PF3D7_1311400 (AP-1 complex subunit mu-1) in Plasmodium falciparum [Q8IEK4]

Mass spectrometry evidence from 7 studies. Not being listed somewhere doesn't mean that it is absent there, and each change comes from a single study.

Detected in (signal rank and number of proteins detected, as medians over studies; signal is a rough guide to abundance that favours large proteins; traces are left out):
  gametocytes	rank 1100 of 4300 (1 study)
  cultured cells	rank 1100 of 3800 (2 studies, 940 to 1200)
  asexual blood stage (Plasmodium falciparum with Homo sapiens)	rank 1400 of 5900 (1 study)
  stage V gametocytes	rank 970 of 2300 (1 study)
  cultured cells (Plasmodium falciparum with Homo sapiens)	rank 1600 of 2500 (1 study)

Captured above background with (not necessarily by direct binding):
  streptavidin pull-downs from asynchronous blood-stage Plasmodium falciparum parasites with endogenously tagged AP1 mu subunit and C-terminally fused miniTurbo; rapalog vs no rapalog (C-terminal miniTurbo): 6.3x (n=2)
  streptavidin pull-downs from asynchronous blood-stage Plasmodium falciparum parasites with endogenously tagged AP1 mu subunit and N-terminally fused miniTurbo; rapalog vs no rapalog (N-terminal miniTurbo): 7.4x (n=2)
  streptavidin pull-downs from Plasmodium falciparum PfPhIL1-BirA-GFP blood-stage parasites vs streptavidin pull-downs from Plasmodium falciparum 3D7 blood-stage parasites; PhIL1-BirA-GFP with biotin vs wild-type 3D7 with biotin: 2.7x (n=2)